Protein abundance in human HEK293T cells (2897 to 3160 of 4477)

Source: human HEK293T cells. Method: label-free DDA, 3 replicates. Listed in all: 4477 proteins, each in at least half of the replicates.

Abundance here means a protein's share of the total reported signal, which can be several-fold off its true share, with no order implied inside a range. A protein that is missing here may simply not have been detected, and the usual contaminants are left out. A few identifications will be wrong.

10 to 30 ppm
sn-1-specific diacylglycerol lipase ABHD11 (ABHD11) [Q8NFV4]; Activity-dependent neuroprotector homeobox protein (ADNP) [Q9H2P0]; Arf-GAP with GTPase, ANK repeat and PH domain-containing protein 3 (AGAP3) [Q96P47]; RAC-beta serine/threonine-protein kinase (AKT2) [P31751]; Delta-aminolevulinic acid dehydratase (ALAD) [P13716]; Retinal dehydrogenase 2 (ALDH1A2) [O94788]; Dolichyl pyrophosphate Man9GlcNAc2 alpha-1,3-glucosyltransferase (ALG6) [Q9Y672]; Alpha-ketoglutarate-dependent dioxygenase alkB homolog 4 (ALKBH4) [Q9NXW9].
Anaphase-promoting complex subunit 4 (ANAPC4) [Q9UJX5]; Ankyrin repeat and LEM domain-containing protein 2 (ANKLE2) [Q86XL3]; ADP-ribosylation factor GTPase-activating protein 2 (ARFGAP2) [Q8N6H7]; Arfaptin-1 (ARFIP1) [P53367]; Rho GTPase-activating protein 17 (ARHGAP17) [Q68EM7]; Rho guanine nucleotide exchange factor 2 (ARHGEF2) [Q92974]; E3 ubiquitin-protein ligase ARIH2 (ARIH2) [O95376]; ADP-ribosylation factor-like protein 2-binding protein (ARL2BP) [Q9Y2Y0].
Actin-related protein 2/3 complex subunit 5-like protein (ARPC5L) [Q9BPX5]; Arpin (ARPIN) [Q7Z6K5]; Activating signal cointegrator 1 complex subunit 2 (ASCC2) [Q9H1I8]; ATP synthase F(0) complex subunit j, mitochondrial (ATP5MJ) [P56378]; Beta-1,4-glucuronyltransferase 1 (B4GAT1) [O43505]; BCL-6 corepressor (BCOR) [Q6W2J9]; Mitochondrial chaperone BCS1 (BCS1L) [Q9Y276]; Baculoviral IAP repeat-containing protein 5 (BIRC5) [O15392].
Bromodomain-containing protein 1 (BRD1) [O95696]; F-box/WD repeat-containing protein 1A (BTRC) [Q9Y297]; Mitotic checkpoint serine/threonine-protein kinase BUB1 beta (BUB1B) [O60566]; Protein Njmu-R1 (C17orf75) [Q9HAS0]; UPF0690 protein C1orf52 (C1orf52) [Q8N6N3]; Uncharacterized protein C3orf38 (C3orf38) [Q5JPI3]; Splicing factor C9orf78 (C9orf78) [Q9NZ63]; Carnosine N-methyltransferase (CARNMT1) [Q8N4J0].
Coiled-coil and C2 domain-containing protein 1A (CC2D1A) [Q6P1N0]; Coiled-coil domain-containing protein 22 (CCDC22) [O60826]; Coiled-coil domain-containing protein 6 (CCDC6) [Q16204]; Leukocyte surface antigen CD47 (CD47) [Q08722]; Serine/threonine-protein kinase MRCK beta (CDC42BPB) [Q9Y5S2]; Sororin (CDCA5) [Q96FF9]; Cyclin-dependent kinase 12 (CDK12) [Q9NYV4]; Threonylcarbamoyladenosine tRNA methylthiotransferase (CDKAL1) [Q5VV42].
Glutathione-specific gamma-glutamylcyclotransferase 2 (CHAC2) [Q8WUX2]; Chromodomain-helicase-DNA-binding protein 2 (CHD2) [O14647]; Serine/threonine-protein kinase Chk1 (CHEK1) [O14757]; Cyclin-dependent kinases regulatory subunit 2 (CKS2) [P33552]; CLIP-associating protein 1 (CLASP1) [Q7Z460]; CCR4-NOT transcription complex subunit 11 (CNOT11) [Q9UKZ1]; CCR4-NOT transcription complex subunit 3 (CNOT3) [O75175]; Conserved oligomeric Golgi complex subunit 1 (COG1) [Q8WTW3].
Conserved oligomeric Golgi complex subunit 5 (COG5) [Q9UP83]; COMM domain-containing protein 2 (COMMD2) [Q86X83]; Coronin-7 (CORO7) [P57737]; Protein CREG1 (CREG1) [O75629]; Casein kinase I isoform epsilon (CSNK1E) [P49674]; Transcriptional repressor CTCF (CTCF) [P49711]; Coxsackievirus and adenovirus receptor (CXADR) [P78310]; DDB1- and CUL4-associated factor 1 (DCAF1) [Q9Y4B6].
ATP-dependent RNA helicase DDX55 (DDX55) [Q8NHQ9]; Deoxyhypusine synthase (DHPS) [P49366]; Disco-interacting protein 2 homolog B (DIP2B) [Q9P265]; Disks large-associated protein 5 (DLGAP5) [Q15398]; DnaJ homolog subfamily B member 12 (DNAJB12) [Q9NXW2]; Mitochondrial import inner membrane translocase subunit TIM14 (DNAJC19) [Q96DA6]; Deoxyribonuclease-2-alpha (DNASE2) [O00115]; Aspartyl aminopeptidase (DNPEP) [Q9ULA0].
Zinc finger protein ubi-d4 (DPF2) [Q92785]; 2-(3-amino-3-carboxypropyl)histidine synthase subunit 1 (DPH1) [Q9BZG8]; Dipeptidyl peptidase 9 (DPP9) [Q86TI2]; Cytoplasmic dynein 1 light intermediate chain 2 (DYNC1LI2) [O43237]; Cytoplasmic dynein 2 light intermediate chain 1 (DYNC2LI1) [Q8TCX1]; Selenocysteine-specific elongation factor (EEFSEC) [P57772]; Etoposide-induced protein 2.4 homolog (EI24) [O14681]; ER membrane protein complex subunit 10 (EMC10) [Q5UCC4].
Ergosterol biosynthetic protein 28 homolog (ERG28) [Q9UKR5]; Extended synaptotagmin-2 (ESYT2) [A0FGR8]; Electron transfer flavoprotein-ubiquinone oxidoreductase, mitochondrial (ETFDH) [Q16134]; Exonuclease 3'-5' domain-containing protein 2 (EXD2) [Q9NVH0]; Exocyst complex component 4 (EXOC4) [Q96A65]; Four and a half LIM domains protein 2 (FHL2) [Q14192]; Focadhesin (FOCAD) [Q5VW36]; Plasma alpha-L-fucosidase (FUCA2) [Q9BTY2].
GA-binding protein alpha chain (GABPA) [Q06546]; Transcriptional repressor p66-beta (GATAD2B) [Q8WXI9]; Glutamate--cysteine ligase catalytic subunit (GCLC) [P48506]; Gem-associated protein 6 (GEMIN6) [Q8WXD5]; ADP-ribosylation factor-binding protein GGA1 (GGA1) [Q9UJY5]; Beta-galactosidase (GLB1) [P16278]; Golgi apparatus protein 1 (GLG1) [Q92896]; Glycolipid transfer protein (GLTP) [Q9NZD2].
Cytokine-like nuclear factor N-PAC (GLYR1) [Q49A26]; Geminin (GMNN) [O75496]; GMP reductase 2 (GMPR2) [Q9P2T1]; Guanine nucleotide-binding protein subunit alpha-11 (GNA11) [P29992]; Guanine nucleotide-binding protein subunit beta-4 (GNB4) [Q9HAV0]; Dihydroxyacetone phosphate acyltransferase (GNPAT) [O15228]; Golgi SNAP receptor complex member 2 (GOSR2) [O14653]; Glutathione S-transferase A4 (GSTA4) [O15217].
Transcription initiation factor IIA subunit 2 (GTF2A2) [P52657]; General transcription factor 3C polypeptide 1 (GTF3C1) [Q12789]; HAUS augmin-like complex subunit 6 (HAUS6) [Q7Z4H7]; Haloacid dehalogenase-like hydrolase domain-containing protein 2 (HDHD2) [Q9H0R4]; Protein HEXIM1 (HEXIM1) [O94992]; Adenosine 5'-monophosphoramidase HINT3 (HINT3) [Q9NQE9]; HLA class I histocompatibility antigen, A alpha chain (HLA-A) [P04439]; HCLS1-binding protein 3 (HS1BP3) [Q53T59].
Inhibitor of nuclear factor kappa-B kinase-interacting protein (IKBIP) [Q70UQ0]; Integrator complex subunit 11 (INTS11) [Q5TA45]; Integrator complex subunit 13 (INTS13) [Q9NVM9]; Interferon regulatory factor 2-binding protein 1 (IRF2BP1) [Q8IU81]; IST1 homolog (IST1) [P53990]; Histone acetyltransferase KAT7 (KAT7) [O95251]; Lysine-specific demethylase 2A (KDM2A) [Q9Y2K7]; Kinesin-like protein KIF14 (KIF14) [Q15058].
Kinetochore-associated protein 1 (KNTC1) [P50748]; Importin subunit alpha-5 (KPNA1) [P52294]; LanC-like protein 2 (LANCL2) [Q9NS86]; LIM domain and actin-binding protein 1 (LIMA1) [Q9UHB6]; LYR motif-containing protein 2 (LYRM2) [Q9NU23]; Lysosomal alpha-mannosidase (MAN2B1) [O00754]; Microtubule-associated protein 1S (MAP1S) [Q66K74]; MAP7 domain-containing protein 3 (MAP7D3) [Q8IWC1].
Myc-associated zinc finger protein (MAZ) [P56270]; Chromatin modification-related protein MEAF6 (MEAF6) [Q9HAF1]; Mediator of RNA polymerase II transcription subunit 15 (MED15) [Q96RN5]; Mediator of RNA polymerase II transcription subunit 20 (MED20) [Q9H944]; Mediator of RNA polymerase II transcription subunit 29 (MED29) [Q9NX70]; Microsomal glutathione S-transferase 1 (MGST1) [P10620]; Microsomal glutathione S-transferase 2 (MGST2) [Q99735]; Calcium uptake protein 2, mitochondrial (MICU2) [Q8IYU8].
Mitochondrial intermediate peptidase (MIPEP) [Q99797]; CDK-activating kinase assembly factor MAT1 (MNAT1) [P51948]; Large ribosomal subunit protein mL63 (MRPL57) [Q9BQC6]; Small ribosomal subunit protein bS18m (MRPS18C) [Q9Y3D5]; Small ribosomal subunit protein mS33 (MRPS33) [Q9Y291]; Mitochondrial amidoxime reducing component 2 (MTARC2) [Q969Z3]; Phosphatidylinositol-3,5-bisphosphate 3-phosphatase MTMR14 (MTMR14) [Q8NCE2]; Diphosphomevalonate decarboxylase (MVD) [P53602].
Unconventional myosin-Ib (MYO1B) [O43795]; Unconventional myosin-VI (MYO6) [Q9UM54]; N-alpha-acetyltransferase 20 (NAA20) [P61599]; NAD kinase 2, mitochondrial (NADK2) [Q4G0N4]; SH2/SH3 adapter protein NCK1 (NCK1) [P16333]; NADH dehydrogenase [ubiquinone] iron-sulfur protein 6, mitochondrial (NDUFS6) [O75380]; Negative elongation factor C/D (NELFCD) [Q8IXH7]; Nucleoside diphosphate kinase 3 (NME3) [Q13232].
Nucleoside diphosphate kinase, mitochondrial (NME4) [O00746]; NOP protein chaperone 1 (NOPCHAP1) [Q8N5I9]; NPC intracellular cholesterol transporter 2 (NPC2) [P61916]; 28S rRNA (cytosine-C(5))-methyltransferase (NSUN5) [Q96P11]; Nucleobindin-1 (NUCB1) [Q02818]; NudC domain-containing protein 2 (NUDCD2) [Q8WVJ2]; NudC domain-containing protein 3 (NUDCD3) [Q8IVD9]; ADP-ribose pyrophosphatase, mitochondrial (NUDT9) [Q9BW91].
Inositol polyphosphate 5-phosphatase OCRL (OCRL) [Q01968]; Origin recognition complex subunit 6 (ORC6) [Q9Y5N6]; ORM1-like protein 2 (ORMDL2) [Q53FV1]; Prolyl 4-hydroxylase subunit alpha-1 (P4HA1) [P13674]; p21-activated protein kinase-interacting protein 1 (PAK1IP1) [Q9NWT1]; Serine/threonine-protein kinase PAK 4 (PAK4) [O96013]; Poly [ADP-ribose] polymerase 2 (PARP2) [Q9UGN5]; Phosphoenolpyruvate carboxykinase [GTP], mitochondrial (PCK2) [Q16822].
Peroxisomal membrane protein PEX14 (PEX14) [O75381]; Peroxisomal biogenesis factor 3 (PEX3) [P56589]; Prefoldin subunit 6 (PFDN6) [O15212]; Phosphatidylinositol 4-kinase type 2-alpha (PI4K2A) [Q9BTU6]; Phosphatidylinositol 4-kinase alpha (PI4KA) [P42356]; Protein PIMREG (PIMREG) [Q9BSJ6]; Phosphatidylserine decarboxylase proenzyme, mitochondrial (PISD) [Q9UG56]; Plectin (PLEC) [Q15149].
Xaa-Arg dipeptidase (PM20D2) [Q8IYS1]; GDP-fucose protein O-fucosyltransferase 1 (POFUT1) [Q9H488]; DNA polymerase alpha subunit B (POLA2) [Q14181]; DNA-directed RNA polymerase III subunit RPC7 (POLR3G) [O15318]; Ribonuclease P protein subunit p20 (POP7) [O75817]; POU domain, class 2, transcription factor 1 (POU2F1) [P14859]; Phosphopantothenoylcysteine decarboxylase (PPCDC) [Q96CD2]; Peptidyl-prolyl cis-trans isomerase G (PPIG) [Q13427].
RING-type E3 ubiquitin-protein ligase PPIL2 (PPIL2) [Q13356]; Protein phosphatase inhibitor 2 (PPP1R2) [P41236]; Nuclear inhibitor of protein phosphatase 1 (PPP1R8) [Q12972]; Serine/threonine-protein phosphatase 2A 56 kDa regulatory subunit epsilon isoform (PPP2R5E) [Q16537]; Calcineurin subunit B type 1 (PPP3R1) [P63098]; Mitochondrial ribonuclease P catalytic subunit (PRORP) [O15091]; Pre-mRNA-splicing factor 18 (PRPF18) [Q99633]; Phosphoribosyltransferase domain-containing protein 1 (PRTFDC1) [Q9NRG1].
N-acetyltaurine hydrolase (PTER) [Q96BW5]; Phosphatidylglycerophosphatase and protein-tyrosine phosphatase 1 (PTPMT1) [Q8WUK0]; Tyrosine-protein phosphatase non-receptor type 23 (PTPN23) [Q9H3S7]; Tyrosine-protein phosphatase non-receptor type 9 (PTPN9) [P43378]; Transcriptional activator protein Pur-alpha (PURA) [Q00577]; Partner of Y14 and mago (PYM1) [Q9BRP8]; Glutamyl-tRNA(Gln) amidotransferase subunit A, mitochondrial (QRSL1) [Q9H0R6]; Queuine tRNA-ribosyltransferase catalytic subunit 1 (QTRT1) [Q9BXR0].
Ras-related protein Rab-24 (RAB24) [Q969Q5]; Ras-related protein Rab-7L1 (RAB29) [O14966]; Ras-related protein Rab-5B (RAB5B) [P61020]; Rab GTPase-binding effector protein 1 (RABEP1) [Q15276]; Rab-like protein 3 (RABL3) [Q5HYI8]; Ras-related C3 botulinum toxin substrate 3 (RAC3) [P60763]; Rac GTPase-activating protein 1 (RACGAP1) [Q9H0H5]; Ran-binding protein 9 (RANBP9) [Q96S59].
Retinoblastoma-associated protein (RB1) [P06400]; RNA-binding protein 7 (RBM7) [Q9Y580]; Receptor expression-enhancing protein 4 (REEP4) [Q9H6H4]; Rho-related GTP-binding protein RhoB (RHOB) [P62745]; Rho-related GTP-binding protein RhoG (RHOG) [P84095]; Mitochondrial Rho GTPase 2 (RHOT2) [Q8IXI1]; RAD50-interacting protein 1 (RINT1) [Q6NUQ1]; E3 ubiquitin-protein ligase RNF181 (RNF181) [Q9P0P0].
Ribosomal protein eL22-like (RPL22L1) [Q6P5R6]; Ribosomal protein S6 kinase alpha-1 (RPS6KA1) [Q15418]; RNA polymerase-associated protein RTF1 homolog (RTF1) [Q92541]; Protein SAAL1 (SAAL1) [Q96ER3]; Scaffold attachment factor B1 (SAFB) [Q15424]; Protein strawberry notch homolog 1 (SBNO1) [A3KN83]; Secretory carrier-associated membrane protein 1 (SCAMP1) [O15126]; N-terminal kinase-like protein (SCYL1) [Q96KG9].
45 kDa calcium-binding protein (SDF4) [Q9BRK5]; Splicing factor, suppressor of white-apricot homolog (SFSWAP) [Q12872]; NAD-dependent protein deacylase sirtuin-5, mitochondrial (SIRT5) [Q9NXA8]; Mitochondrial thiamine pyrophosphate carrier (SLC25A19) [Q9HC21]; Mitochondrial glutathione transporter SLC25A40 (SLC25A40) [Q8TBP6]; High affinity cationic amino acid transporter 1 (SLC7A1) [P30825]; Telomerase-binding protein EST1A (SMG6) [Q86US8]; Alpha-synuclein (SNCA) [P37840].
Sorting nexin-9 (SNX9) [Q9Y5X1]; Protein Spindly (SPDL1) [Q96EA4]; Spindlin-1 (SPIN1) [Q9Y657]; Sequestosome-1 (SQSTM1) [Q13501]; Splicing regulatory glutamine/lysine-rich protein 1 (SREK1) [Q8WXA9]; Microtubule nucleation factor SSNA1 (SSNA1) [O43805]; Synaptogyrin-1 (SYNGR1) [O43759]; Transcription initiation factor TFIID subunit 5 (TAF5) [Q15542].
Testin (TES) [Q9UGI8]; Thiamine-triphosphatase (THTPA) [Q9BU02]; Transmembrane protein 14C (TMEM14C) [Q9P0S9]; Transmembrane protein 192 (TMEM192) [Q8IY95]; Transmembrane protein 201 (TMEM201) [Q5SNT2]; Transmembrane and ubiquitin-like domain-containing protein 1 (TMUB1) [Q9BVT8]; Protein disulfide-isomerase TMX3 (TMX3) [Q96JJ7]; Transportin-2 (TNPO2) [O14787].
Target of Myb1 membrane trafficking protein (TOM1) [O60784]; TOX high mobility group box family member 4 (TOX4) [O94842]; Apoptosis-stimulating of p53 protein 2 (TP53BP2) [Q13625]; Trafficking protein particle complex subunit 2-like protein (TRAPPC2L) [Q9UL33]; tRNA (uracil-5-)-methyltransferase homolog A (TRMT2A) [Q8IZ69]; TSC22 domain family protein 3 (TSC22D3) [Q99576]; Testis-specific Y-encoded-like protein 1 (TSPYL1) [Q9H0U9]; Ubiquitin-associated domain-containing protein 1 (UBAC1) [Q9BSL1].
Ubiquitin-conjugating enzyme E2 H (UBE2H) [P62256]; Ubiquitin-conjugating enzyme E2 Q1 (UBE2Q1) [Q7Z7E8]; Ubiquilin-2 (UBQLN2) [Q9UHD9]; Ubiquitin-fold modifier 1 (UFM1) [P61960]; Uracil-DNA glycosylase (UNG) [P13051]; Regulator of nonsense transcripts 2 (UPF2) [Q9HAU5]; Ubiquitin carboxyl-terminal hydrolase 11 (USP11) [P51784]; Ubiquitin carboxyl-terminal hydrolase 22 (USP22) [Q9UPT9].
Vesicle-associated membrane protein 3 (VAMP3) [Q15836]; Vacuolar protein sorting-associated protein 26B (VPS26B) [Q4G0F5]; Protein wntless homolog (WLS) [Q5T9L3]; Y-box-binding protein 3 (YBX3) [P16989]; Zinc finger and BTB domain-containing protein 10 (ZBTB10) [Q96DT7]; Zinc finger CCCH domain-containing protein 7A (ZC3H7A) [Q8IWR0]; Zinc finger C3HC-type protein 1 (ZC3HC1) [Q86WB0]; Zinc finger HIT domain-containing protein 3 (ZNHIT3) [Q15649].